**At5g59140 – Elongin-C, Arabidopsis thaliana**

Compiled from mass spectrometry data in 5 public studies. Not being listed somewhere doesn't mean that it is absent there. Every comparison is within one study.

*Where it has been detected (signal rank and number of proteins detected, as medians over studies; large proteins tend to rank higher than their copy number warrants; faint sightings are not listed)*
- root: #3300 of 7800 (2 studies, 1800 to 4800)
- seedling: #3200 of 5400 (2 studies, 2900 to 3500)

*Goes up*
- Arabidopsis thaliana plants | nitrogen starvation vs control with nitrogen, in atg5 knockout | 1.6x (n=4)

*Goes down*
- Arabidopsis thaliana plants | carbon starvation vs control with carbon, in atg5 knockout | 1.9x (n=4)
- Arabidopsis thaliana plants | carbon starvation vs control with carbon, in atg7 knockout | 2.2x (n=4)